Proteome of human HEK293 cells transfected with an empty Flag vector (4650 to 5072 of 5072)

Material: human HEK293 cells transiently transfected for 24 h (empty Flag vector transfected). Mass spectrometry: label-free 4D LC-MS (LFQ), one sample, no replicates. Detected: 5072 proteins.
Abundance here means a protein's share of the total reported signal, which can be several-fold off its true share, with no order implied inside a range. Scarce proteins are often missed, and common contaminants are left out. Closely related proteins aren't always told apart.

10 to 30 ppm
* ACTR8, Actin-related protein 8
* AFG2B, ATPase family gene 2 protein homolog B
* ALG13, UDP-N-acetylglucosamine transferase subunit ALG13
* AMOTL1, Angiomotin-like protein 1
* AP3S2, AP-3 complex subunit sigma-2
* ATRN, Attractin
* B3GLCT, Beta-1,3-glucosyltransferase
* BUD13, BUD13 homolog
* C2orf49, Ashwin
* CACTIN, Splicing factor Cactin
* CAMSAP3, Calmodulin-regulated spectrin-associated protein 3
* CBX2, Chromobox protein homolog 2
* CDC42BPB, Serine/threonine-protein kinase MRCK beta
* CDC6, Cell division control protein 6 homolog
* CERS1, Ceramide synthase 1
* CERS6, Ceramide synthase 6
* CGN, Cingulin
* CHPT1, Cholinephosphotransferase 1
* CLDND1, Claudin domain-containing protein 1
* CLK2, Dual specificity protein kinase CLK2
* CRAT, Carnitine O-acetyltransferase
* CRBN, Protein cereblon
* CWF19L2, CWF19-like protein 2
* DDX55, ATP-dependent RNA helicase DDX55
* DSCC1, Sister chromatid cohesion protein DCC1
* DYNC2LI1, Cytoplasmic dynein 2 light intermediate chain 1
* DYRK1A/DYRK1B, Dual specificity tyrosine-phosphorylation-regulated kinase 1A
* ECT2, Protein ECT2
* EFNB1, Ephrin-B1
* ELP4, Elongator complex protein 4
* ENGASE, Cytosolic endo-beta-N-acetylglucosaminidase
* ENPP1, Ectonucleotide pyrophosphatase/phosphodiesterase family member 1
* EPN2, Epsin-2
* FAM114A1, Protein NOXP20
* FBLIM1, Filamin-binding LIM protein 1
* FBLN1, Fibulin-1
* FBXO9, F-box only protein 9
* FIGNL1, Fidgetin-like protein 1
* FOLR1, Folate receptor alpha
* FOXO1, Forkhead box protein O1
* GAN, Gigaxonin
* GCAT, 2-amino-3-ketobutyrate coenzyme A ligase, mitochondrial
* GFPT2, Glutamine--fructose-6-phosphate aminotransferase [isomerizing] 2
* GLCCI1, Glucocorticoid-induced transcript 1 protein
* GSTCD, Glutathione S-transferase C-terminal domain-containing protein
* GTF2E1, General transcription factor IIE subunit 1
* GTPBP3, 5-taurinomethyluridine-[tRNA] synthase subunit GTPB3, mitochondrial
* IFRD1, Interferon-related developmental regulator 1
* IFT56, Intraflagellar transport protein 56
* IFT74, Intraflagellar transport protein 74 homolog
* INPP5K, Inositol polyphosphate 5-phosphatase K
* INTS5, Integrator complex subunit 5
* IPO13, Importin-13
* IQGAP3, Ras GTPase-activating-like protein IQGAP3
* ITFG1, T-cell immunomodulatory protein
* ITPR2, Inositol 1,4,5-trisphosphate-gated calcium channel ITPR2
* KANK2, KN motif and ankyrin repeat domain-containing protein 2
* KIN, DNA/RNA-binding protein KIN17
* KMT2D, Histone-lysine N-methyltransferase 2D
* LETMD1, LETM1 domain-containing protein 1
* LMBRD2, G-protein coupled receptor-associated protein LMBRD2
* MAD2L2, Mitotic spindle assembly checkpoint protein MAD2B
* MAN1A1, Mannosyl-oligosaccharide 1,2-alpha-mannosidase IA
* MARCHF6, E3 ubiquitin-protein ligase MARCHF6
* MED9, Mediator of RNA polymerase II transcription subunit 9
* MIB1, E3 ubiquitin-protein ligase MIB1
* MICAL3, [F-actin]-monooxygenase MICAL3
* MORC3, MORC family CW-type zinc finger protein 3
* MRTFB, Myocardin-related transcription factor B
* NBAS, NBAS subunit of NRZ tethering complex
* NCOR1, Nuclear receptor corepressor 1
* NFX1, Transcriptional repressor NF-X1
* NPDC1, Neural proliferation differentiation and control protein 1
* NSD3, Histone-lysine N-methyltransferase NSD3
* OBI1, ORC ubiquitin ligase 1
* OBSL1, Obscurin-like protein 1
* OPTN, Optineurin
* OTUD7B, OTU domain-containing protein 7B
* PARP2, Poly [ADP-ribose] polymerase 2
* PCBD2, Pterin-4-alpha-carbinolamine dehydratase 2
* PIP4K2A, Phosphatidylinositol 5-phosphate 4-kinase type-2 alpha
* PIP5K1A, Phosphatidylinositol 4-phosphate 5-kinase type-1 alpha
* PISD, Phosphatidylserine decarboxylase proenzyme, mitochondrial
* PLEKHA1, Pleckstrin homology domain-containing family A member 1
* PPP3CC, Serine/threonine-protein phosphatase 2B catalytic subunit gamma isoform
* PRORP, Mitochondrial ribonuclease P catalytic subunit
* PTGR3, Prostaglandin reductase 3
* PTPRG, Receptor-type tyrosine-protein phosphatase gamma
* PXK, PX domain-containing protein kinase-like protein
* RAB33B, Ras-related protein Rab-33B
* RAD51C, DNA repair protein RAD51 homolog 3
* RAD54L2, Helicase ARIP4
* RBM45, RNA-binding protein 45
* RFX1, MHC class II regulatory factor RFX1
* RHOU, Rho-related GTP-binding protein RhoU
* RMC1, Regulator of MON1-CCZ1 complex
* RNGTT, mRNA-capping enzyme
* SCFD2, Sec1 family domain-containing protein 2
* SERINC3, Serine incorporator 3
* SGF29, SAGA-associated factor 29
* SH3BP4, SH3 domain-binding protein 4
* SIRT2, NAD-dependent protein deacetylase sirtuin-2
* SLC25A32, Solute carrier family 25 member 32
* SLC27A2, Long-chain fatty acid transport protein 2
* SLC2A6, Solute carrier family 2, facilitated glucose transporter member 6
* SMYD2, N-lysine methyltransferase SMYD2
* SRCAP, Helicase SRCAP
* STAT2, Signal transducer and activator of transcription 2
* TAF5L, TAF5-like RNA polymerase II p300/CBP-associated factor-associated factor 65 kDa subunit 5L
* TAF6, Transcription initiation factor TFIID subunit 6
* TBC1D22A, TBC1 domain family member 22A
* THAP12, 52 kDa repressor of the inhibitor of the protein kinase
* TLE5, TLE family member 5
* TMEM87B, Transmembrane protein 87B
* TMLHE, Trimethyllysine dioxygenase, mitochondrial
* TOPBP1, DNA topoisomerase 2-binding protein 1
* TRAF7, E3 ubiquitin-protein ligase TRAF7
* TRAPPC12, Trafficking protein particle complex subunit 12
* TRIM24, Transcription intermediary factor 1-alpha
* TRIM47, E3 ubiquitin-protein ligase TRIM47
* TRMT11, tRNA (guanine(10)-N(2))-methyltransferase TRMT11
* TTC28, Tetratricopeptide repeat protein 28
* TTC33, Tetratricopeptide repeat protein 33
* TYSND1, Peroxisomal leader peptide-processing protease
* UBL3, Ubiquitin-like protein 3
* UBTD2/UBTD1, Ubiquitin domain-containing protein 2
* UGCG, Ceramide glucosyltransferase
* UPF2, Regulator of nonsense transcripts 2
* USP3, Ubiquitin carboxyl-terminal hydrolase 3
* VPS72, Vacuolar protein sorting-associated protein 72 homolog
* VWA8, von Willebrand factor A domain-containing protein 8
* WDSUB1, WD repeat, SAM and U-box domain-containing protein 1
* XYLB, Xylulose kinase
* ZEB1, Zinc finger E-box-binding homeobox 1
* ZFP36L2, mRNA decay activator protein ZFP36L2
* ZFP64, Zinc finger protein 64
* ZNF687, Zinc finger protein 687
* ZSCAN18, Zinc finger and SCAN domain-containing protein 18

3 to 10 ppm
* ABL2, Tyrosine-protein kinase ABL2
* ACSF3, Malonate--CoA ligase ACSF3, mitochondrial
* ACTR5, Actin-related protein 5
* ACTR6, Actin-related protein 6
* ADAM15, Disintegrin and metalloproteinase domain-containing protein 15
* ADAM17, Disintegrin and metalloproteinase domain-containing protein 17
* AFTPH, Aftiphilin
* AGO1, Protein argonaute-1
* ANK2, Ankyrin-2
* ANKRD39, Ankyrin repeat domain-containing protein 39
* ANKZF1, tRNA endonuclease ANKZF1
* AP5Z1, AP-5 complex subunit zeta-1
* APC, Adenomatous polyposis coli protein
* APPL2, DCC-interacting protein 13-beta
* ARHGAP12, Rho GTPase-activating protein 12
* ARHGAP21, Rho GTPase-activating protein 21
* ARHGEF12, Rho guanine nucleotide exchange factor 12
* ARID1B, AT-rich interactive domain-containing protein 1B
* ARVCF, Splicing regulator ARVCF
* ASPM, Abnormal spindle-like microcephaly-associated protein
* ATM, Serine-protein kinase ATM
* AVEN, Cell death regulator Aven
* BANP, Protein BANP
* BCL2L12, Bcl-2-like protein 12
* BCR, Breakpoint cluster region protein
* BLOC1S5, Biogenesis of lysosome-related organelles complex 1 subunit 5
* BLTP3A, Bridge-like lipid transfer protein family member 3A
* BLTP3B, Bridge-like lipid transfer protein family member 3B
* CARMIL1, F-actin-uncapping protein LRRC16A
* CCDC138, Coiled-coil domain-containing protein 138
* CCDC32, Coiled-coil domain-containing protein 32
* CCDC8, Coiled-coil domain-containing protein 8
* CCDC9, Coiled-coil domain-containing protein 9
* CCNL2, Cyclin-L2
* CCPG1, Cell cycle progression protein 1
* CD40, Tumor necrosis factor receptor superfamily member 5
* CDK5RAP2, CDK5 regulatory subunit-associated protein 2
* CELF2, CUGBP Elav-like family member 2
* CENPE, Centromere-associated protein E
* CENPF, Centromere protein F
* CENPU, Centromere protein U
* CEP112, Centrosomal protein of 112 kDa
* CEP78, Centrosomal protein of 78 kDa
* CEP97, Centrosomal protein of 97 kDa
* CHD3, Chromodomain-helicase-DNA-binding protein 3
* CINP, Cyclin-dependent kinase 2-interacting protein
* CLEC16A, Protein CLEC16A
* CLK1/CLK4, Dual specificity protein kinase CLK1
* CLN3, Battenin
* CLN5, Bis(monoacylglycero)phosphate synthase CLN5
* COMMD2, COMM domain-containing protein 2
* COQ8B, Atypical kinase COQ8B, mitochondrial
* CRTC2, CREB-regulated transcription coactivator 2
* CSGALNACT2, Chondroitin sulfate N-acetylgalactosaminyltransferase 2
* CSPG4, Chondroitin sulfate proteoglycan 4
* CXXC1, CXXC-type zinc finger protein 1
* CYHR1, Cysteine and histidine-rich protein 1
* DCAF8, DDB1- and CUL4-associated factor 8
* DDHD2, Triacylglycerol hydrolase DDHD2
* DENND4C, DENN domain-containing protein 4C
* DNAJC6, Auxilin
* DNM1, Dynamin-1
* DNMT3A, DNA (cytosine-5)-methyltransferase 3A
* DOCK9, Dedicator of cytokinesis protein 9
* DTNB/DTNA, Dystrobrevin beta
* DTX3L, E3 ubiquitin-protein ligase DTX3L
* DYNC2I1, Cytoplasmic dynein 2 intermediate chain 1
* EFR3A, Protein EFR3 homolog A
* EML2, Echinoderm microtubule-associated protein-like 2
* EP300, Histone acetyltransferase p300
* EPB41L1, Band 4.1-like protein 1
* EPB41L5, Band 4.1-like protein 5
* ESRRA/ESRRB, Steroid hormone receptor ERR1
* ESS2, Splicing factor ESS-2 homolog
* FAM120B, Constitutive coactivator of peroxisome proliferator-activated receptor gamma
* FAM204A, Protein FAM204A
* FAM83H, Protein FAM83H
* FARP2, FERM, ARHGEF and pleckstrin domain-containing protein 2
* FEM1B, Protein fem-1 homolog B
* FHIP2A, FHF complex subunit HOOK interacting protein 2A
* FIRRM, FIGNL1-interacting regulator of recombination and mitosis
* FNDC3B, Fibronectin type III domain-containing protein 3B
* GALT, Galactose-1-phosphate uridylyltransferase
* GCC1, GRIP and coiled-coil domain-containing protein 1
* GMEB2, Glucocorticoid modulatory element-binding protein 2
* GPN2, GPN-loop GTPase 2
* GPRASP2, G-protein coupled receptor-associated sorting protein 2
* GTPBP2, GTP-binding protein 2
* H1-0, Histone H1.0
* HECA, Headcase protein homolog
* HIC2, Hypermethylated in cancer 2 protein
* HLA-E, HLA class I histocompatibility antigen, alpha chain E
* HOMER2, Homer protein homolog 2
* HSDL1, Inactive hydroxysteroid dehydrogenase-like protein 1
* IBTK, Inhibitor of Bruton tyrosine kinase
* IFRD2, Interferon-related developmental regulator 2
* IFT172, Intraflagellar transport protein 172 homolog
* IFT81, Intraflagellar transport protein 81 homolog
* ILRUN, Protein ILRUN
* INPP5B, Type II inositol 1,4,5-trisphosphate 5-phosphatase
* INTS2, Integrator complex subunit 2
* INTS6, Integrator complex subunit 6
* ITGA1, Integrin alpha-1
* ITGA2, Integrin alpha-2
* ITPR3, Inositol 1,4,5-trisphosphate-gated calcium channel ITPR3
* ITSN1, Intersectin-1
* JADE3, Protein Jade-3
* JMY, Junction-mediating and -regulatory protein
* JUND, Transcription factor JunD
* KAT5, Histone acetyltransferase KAT5
* KAT6A, Histone acetyltransferase KAT6A
* KAT8, Histone acetyltransferase KAT8
* KCMF1, E3 ubiquitin-protein ligase KCMF1
* KDM3A, Lysine-specific demethylase 3A
* KDM4A, Lysine-specific demethylase 4A
* KHDC4, KH homology domain-containing protein 4
* KIAA1671, Uncharacterized protein KIAA1671
* KIF18B, Kinesin-like protein KIF18B
* KIF1C, Kinesin-like protein KIF1C
* KIF5C, Kinesin heavy chain isoform 5C
* KLHL11, Kelch-like protein 11
* KMT2A, Histone-lysine N-methyltransferase 2A
* LGMN, Legumain
* LPGAT1, Acyl-CoA:lysophosphatidylglycerol acyltransferase 1
* LRCH1, Leucine-rich repeat and calponin homology domain-containing protein 1
* LRCH3, DISP complex protein LRCH3
* LRIF1, Ligand-dependent nuclear receptor-interacting factor 1
* LRRC8A, Volume-regulated anion channel subunit LRRC8A
* MAN1A2, Mannosyl-oligosaccharide 1,2-alpha-mannosidase IB
* MAN1B1, Endoplasmic reticulum mannosyl-oligosaccharide 1,2-alpha-mannosidase
* MAP3K2/MAP3K3, Mitogen-activated protein kinase kinase kinase 2
* MAP9, Microtubule-associated protein 9
* MARK3, MAP/microtubule affinity-regulating kinase 3
* MASTL, Serine/threonine-protein kinase greatwall
* MB21D2, Nucleotidyltransferase MB21D2
* MBD1, Methyl-CpG-binding domain protein 1
* MED11, Mediator of RNA polymerase II transcription subunit 11
* MED12, Mediator of RNA polymerase II transcription subunit 12
* MFSD8, Major facilitator superfamily domain-containing protein 8
* MGAT2, Alpha-1,6-mannosyl-glycoprotein 2-beta-N-acetylglucosaminyltransferase
* MID1, E3 ubiquitin-protein ligase Midline-1
* MPDZ, Multiple PDZ domain protein
* MTMR3, Phosphatidylinositol-3,5-bisphosphate 3-phosphatase MTMR3
* NEO1, Neogenin
* NEPRO, Nucleolus and neural progenitor protein
* NME6, Nucleoside diphosphate kinase 6
* NME7, Nucleoside diphosphate kinase homolog 7
* NSMCE3, Non-structural maintenance of chromosomes element 3 homolog
* NUDT2, Bis(5'-nucleosyl)-tetraphosphatase [asymmetrical]
* NUF2, Kinetochore protein Nuf2
* OFD1, Centriole and centriolar satellite protein OFD1
* OGFOD3, 2-oxoglutarate and iron-dependent oxygenase domain-containing protein 3
* OSBPL1A, Oxysterol-binding protein-related protein 1
* PACS1, Phosphofurin acidic cluster sorting protein 1
* PAN2, PAN2-PAN3 deadenylation complex catalytic subunit PAN2
* PANK2, Pantothenate kinase 2, mitochondrial
* PATZ1, POZ-, AT hook-, and zinc finger-containing protein 1
* PBX2/PBX3, Pre-B-cell leukemia transcription factor 2
* PCIF1, mRNA (2'-O-methyladenosine-N(6)-)-methyltransferase
* PCYOX1L, Prenylcysteine oxidase 1-like
* PDLIM3, PDZ and LIM domain protein 3
* PDLIM4, PDZ and LIM domain protein 4
* PEX16, Peroxisomal membrane protein PEX16
* PGS1, CDP-diacylglycerol--glycerol-3-phosphate 3-phosphatidyltransferase, mitochondrial
* PHAF1, Phagosome assembly factor 1
* PHF23, PHD finger protein 23
* PHF8, Histone lysine demethylase PHF8
* PHRF1, PHD and RING finger domain-containing protein 1
* PLEKHG3, Pleckstrin homology domain-containing family G member 3
* PPP1R12C, Protein phosphatase 1 regulatory subunit 12C
* PPP1R3D, Protein phosphatase 1 regulatory subunit 3D
* PRKCZ, Protein kinase C zeta type
* PRMT7, Protein arginine N-methyltransferase 7
* PRUNE1, Exopolyphosphatase PRUNE1
* PTS, 6-pyruvoyl tetrahydrobiopterin synthase
* PUS7L, Pseudouridylate synthase PUS7L
* RAD9A, Cell cycle checkpoint control protein RAD9A
* RALGAPB, Ral GTPase-activating protein subunit beta
* RAPGEF6, Rap guanine nucleotide exchange factor 6
* RAVER2, Ribonucleoprotein PTB-binding 2
* RC3H1, Roquin-1
* RCHY1, RING finger and CHY zinc finger domain-containing protein 1
* RILPL1, RILP-like protein 1
* RIOK3, Serine/threonine-protein kinase RIO3
* RIPK2, Receptor-interacting serine/threonine-protein kinase 2
* RNF34, E3 ubiquitin-protein ligase RNF34
* RREB1, Ras-responsive element-binding protein 1
* SALL2, Sal-like protein 2
* SAP130, Histone deacetylase complex subunit SAP130
* SAPCD2, Suppressor APC domain-containing protein 2
* SCPEP1, Retinoid-inducible serine carboxypeptidase
* SCYL3, Protein-associating with the carboxyl-terminal domain of ezrin
* SDSL, Serine dehydratase-like
* SEPTIN5, Septin-5
* SETD2, Histone-lysine N-methyltransferase SETD2
* SH3PXD2B, SH3 and PX domain-containing protein 2B
* SIKE1, Suppressor of IKBKE 1
* SINHCAF, SIN3-HDAC complex-associated factor
* SIRT6, NAD-dependent protein deacylase sirtuin-6
* SLAIN2, SLAIN motif-containing protein 2
* SLC19A1, Reduced folate transporter
* SMG7, Nonsense-mediated mRNA decay factor SMG7
* SNCG, Gamma-synuclein
* SNUPN, Snurportin-1
* SNX15, Sorting nexin-15
* SORT1, Sortilin
* SPDL1, Protein Spindly
* STK11IP, Serine/threonine-protein kinase 11-interacting protein
* STX2, Syntaxin-2
* TACC2, Transforming acidic coiled-coil-containing protein 2
* TAF2, Transcription initiation factor TFIID subunit 2
* TANGO6, Transport and Golgi organization protein 6 homolog
* TAOK2, Serine/threonine-protein kinase TAO2
* TBC1D5, TBC1 domain family member 5
* TBCEL, Tubulin-specific chaperone cofactor E-like protein
* TDRD3, Tudor domain-containing protein 3
* TEFM, Transcription elongation factor, mitochondrial
* TENT4B, Terminal nucleotidyltransferase 4B
* TFB1M, Dimethyladenosine transferase 1, mitochondrial
* TGOLN2, Trans-Golgi network integral membrane protein 2
* THADA, tRNA (32-2'-O)-methyltransferase regulator THADA
* THNSL1, Threonine synthase-like 1
* TM2D3, TM2 domain-containing protein 3
* TM9SF1, Transmembrane 9 superfamily member 1
* TMEM126B, Complex I assembly factor TMEM126B, mitochondrial
* TMEM237, Transmembrane protein 237
* TMEM245, Transmembrane protein 245
* TONSL, Tonsoku-like protein
* TOP3B, DNA topoisomerase 3-beta-1
* TPBG, Trophoblast glycoprotein
* TRAF4, TNF receptor-associated factor 4
* TRIM3, Tripartite motif-containing protein 3
* TRIM56, E3 ubiquitin-protein ligase TRIM56
* TRIOBP, TRIO and F-actin-binding protein
* TRIT1, tRNA dimethylallyltransferase
* TRMT10A, tRNA methyltransferase 10 homolog A
* TRMT13, tRNA:m(4)X modification enzyme TRM13 homolog
* TTC7B, Tetratricopeptide repeat protein 7B
* TTI2, TELO2-interacting protein 2
* TUSC1, Tumor suppressor candidate gene 1 protein
* TUT4, Terminal uridylyltransferase 4
* UBR1, E3 ubiquitin-protein ligase UBR1
* UEVLD, Ubiquitin-conjugating enzyme E2 variant 3
* UGT8, 2-hydroxyacylsphingosine 1-beta-galactosyltransferase
* UIMC1, BRCA1-A complex subunit RAP80
* ULK1, Serine/threonine-protein kinase ULK1
* UMAD1, UBAP1-MVB12-associated (UMA)-domain containing protein 1
* UNC93B1, Protein unc-93 homolog B1
* USE1, Vesicle transport protein USE1
* USP25, Ubiquitin carboxyl-terminal hydrolase 25
* USP32, Ubiquitin carboxyl-terminal hydrolase 32
* VPS13A, Intermembrane lipid transfer protein VPS13A
* VPS39, Vam6/Vps39-like protein
* VRK2, Serine/threonine-protein kinase VRK2
* VRK3, Serine/threonine-protein kinase VRK3
* WASL, Actin nucleation-promoting factor WASL
* WDR24, GATOR2 complex protein WDR24
* WDR59, GATOR2 complex protein WDR59
* WDR62, WD repeat-containing protein 62
* WDR76, WD repeat-containing protein 76
* WDR83, WD repeat domain-containing protein 83
* WDR89, WD repeat-containing protein 89
* WRAP73, WD repeat-containing protein WRAP73
* WRN, Bifunctional 3'-5' exonuclease/ATP-dependent helicase WRN
* WWP2, NEDD4-like E3 ubiquitin-protein ligase WWP2
* YAE1, Protein YAE1 homolog
* ZMYM1, Zinc finger MYM-type protein 1
* ZMYM2, Zinc finger MYM-type protein 2
* ZNF131, Zinc finger protein 131
* ZNF185, Zinc finger protein 185
* ZNF24, Zinc finger protein 24
* ZNF318, Zinc finger protein 318
* ZNF385A, Zinc finger protein 385A
* ZNF451, E3 SUMO-protein ligase ZNF451
* ZNF462, Zinc finger protein 462
* ZNF574, Zinc finger protein 574
* ZNF579, Zinc finger protein 579
* ZNF592, Zinc finger protein 592
* ZNF629, Zinc finger protein 629
* ZNF644, Zinc finger protein 644
* ZNF691, Zinc finger protein 691
* ZNF768, Zinc finger protein 768

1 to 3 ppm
* ANKRD50, Ankyrin repeat domain-containing protein 50
* BBS1, BBSome complex member BBS1
* EMC9, ER membrane protein complex subunit 9